Title: Arabinogalactan O-methyltransferase 1 (AGM1) in Arabidopsis thaliana

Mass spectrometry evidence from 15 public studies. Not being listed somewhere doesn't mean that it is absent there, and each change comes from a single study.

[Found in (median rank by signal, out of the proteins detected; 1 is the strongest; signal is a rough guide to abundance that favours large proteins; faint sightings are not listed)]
seedling: no. 1900 of 4900 (3 studies, 1700 to 2400)
root: no. 2500 of 6600 (5 studies, 2400 to 4800)
shoot: no. 3100 of 6000 (3 studies, 2400 to 3500)
mature pollen: no. 2600 of 3700 (1 study)
whole plant: no. 4000 of 8300 (2 studies, 3800 to 4100)

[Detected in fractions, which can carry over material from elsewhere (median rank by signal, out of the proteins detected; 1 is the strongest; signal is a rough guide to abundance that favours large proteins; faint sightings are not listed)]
root, plasma membrane: no. 970 of 4800 (1 study)
cultured cells, clathrin-coated vesicles: no. 980 of 3400 (1 study)

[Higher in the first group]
cold acclimation vs non-acclimated, in apoplastic cell wall-associated proteins extracted with CaCl2 from rosettes of Arabidopsis thaliana accession Col-0: 3x (n=4)
imbibed (48 h) vs after-ripened seeds, monosomal fraction, in seeds of Arabidopsis thaliana accession Col-0: quantified only in Col IM mono (n=3)
150 mM NaCl for 2 days vs untreated, in Col-0, in seedlings of Arabidopsis thaliana Col-0: 1.9x (n=3)
lon1-1 mutant vs wild type Col-0, in 8-day-old dark-grown seedlings of Arabidopsis thaliana: 1.5x (n=3)

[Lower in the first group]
nitrogen starvation vs control with nitrogen, in atg5 knockout, in Arabidopsis thaliana plants: 6.1x (n=4)